**Mus musculus Tepsin (AP-4 complex accessory subunit Tepsin)**

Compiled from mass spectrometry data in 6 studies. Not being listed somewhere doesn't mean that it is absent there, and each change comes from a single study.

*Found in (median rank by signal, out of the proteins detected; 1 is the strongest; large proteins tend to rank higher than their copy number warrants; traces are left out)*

pluripotent stem cells  #4500 of 7000 (1 study)

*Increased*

B cells purified from lymph nodes of adult C57BL/6 mice | anti-IgM + IL-4 (40 h) vs naive | 1.6x (n=3)

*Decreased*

decellularized extracellular matrix of colon from mice | DSS colitis day 80 vs healthy | 1.9x (n=5)
mouse embryonic fibroblasts and early iPSC colonies during reprogramming with Yamanaka factors | CYLD-deficient vs wild-type, day 3 of reprogramming | quantified only in WT day 3 (n=3)
mouse embryonic fibroblasts and early iPSC colonies during reprogramming with Yamanaka factors | CYLD-deficient vs wild-type, day 4 of reprogramming | 2.4x (n=3)

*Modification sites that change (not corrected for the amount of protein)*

S400 phosphorylation (Q3U3N6): mouse NIH3T3 cell clones stably expressing human Erk1 | day 3 vs day 1 after plating, wild-type Erk1 | 2.3x lower (n=3)
T305 phosphorylation (Q3U3N6): ULK1/ULK2 double knockout mouse embryonic fibroblasts | HBSS starvation (1 h) vs fed DMEM, in ULK1-re-expressing cells | 1.9x higher (n=5)